Title: Zfp395 – Zinc finger protein 395 in Mus musculus

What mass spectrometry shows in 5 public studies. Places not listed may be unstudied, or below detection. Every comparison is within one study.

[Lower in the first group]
- Elp3 knockout vs control, both DMSO, in mouse EPP2 pancreatic cancer cells with doxycycline-induced Cas9: 1.7× (n=5)
- Ctu1 knockout vs control, both with 50 nM rapamycin, in mouse EPP2 pancreatic cancer cells with doxycycline-induced Cas9: 1.6× (n=5)
- Elp3 knockout vs control, both with 50 nM rapamycin, in mouse EPP2 pancreatic cancer cells with doxycycline-induced Cas9: 1.5× (n=5)

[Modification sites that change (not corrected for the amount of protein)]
- S247 phosphorylation (E9Q5N9): insulin stimulation vs no insulin, both untreated, in 3T3-L1 adipocytes differentiated in culture from fibroblasts: 2.7× higher (n=4)
- S247 phosphorylation (Q3U227): 32 °C vs 37 °C, both in 350 mOsm/l medium, in quiescent primary lung fibroblasts from mice, grown to confluence in culture: 1.5× lower (n=2)
- S444 phosphorylation (E9Q5N9): insulin stimulation vs no insulin, both untreated, in 3T3-L1 adipocytes differentiated in culture from fibroblasts: 2.7× higher (n=4)
- S444 phosphorylation (E9Q5N9): insulin (100 nM, 10 min) vs no insulin, in control cells, in mouse 3T3-L1 adipocytes differentiated in culture: 2.4× higher (n=6)
- S444 phosphorylation (E9Q5N9): insulin (100 nM, 10 min) vs no insulin, in dexamethasone-treated cells, in mouse 3T3-L1 adipocytes differentiated in culture: 1.9× higher (n=4)
- S444 phosphorylation (E9Q5N9): insulin (100 nM, 10 min) vs no insulin, in TNF-treated cells, in mouse 3T3-L1 adipocytes differentiated in culture: 2.7× higher (n=4)
- S444 phosphorylation (E9Q5N9): insulin (100 nM, 10 min) vs no insulin, in MPQ-treated cells, in mouse 3T3-L1 adipocytes differentiated in culture: 2.5× higher (n=4)
- S444 phosphorylation (E9Q5N9): insulin (100 nM, 10 min) vs no insulin, in antimycin A-treated cells, in mouse 3T3-L1 adipocytes differentiated in culture: 3.5× higher (n=4)
- S444 phosphorylation (E9Q5N9): HBSS starvation (1 h) vs fed DMEM, in ULK1-re-expressing cells, in ULK1/ULK2 double knockout mouse embryonic fibroblasts: 3.8× lower (n=5)
- T256 phosphorylation (E9Q5N9): insulin (100 nM, 10 min) vs no insulin, in control cells, in mouse 3T3-L1 adipocytes differentiated in culture: 2.4× higher (n=6)
- T256 phosphorylation (E9Q5N9): insulin (100 nM, 10 min) vs no insulin, in dexamethasone-treated cells, in mouse 3T3-L1 adipocytes differentiated in culture: 2.7× higher (n=4)
- T256 phosphorylation (E9Q5N9): insulin (100 nM, 10 min) vs no insulin, in TNF-treated cells, in mouse 3T3-L1 adipocytes differentiated in culture: 2.5× higher (n=4)
- T256 phosphorylation (E9Q5N9): insulin (100 nM, 10 min) vs no insulin, in MPQ-treated cells, in mouse 3T3-L1 adipocytes differentiated in culture: 2.4× higher (n=4); this study has 3 more such comparisons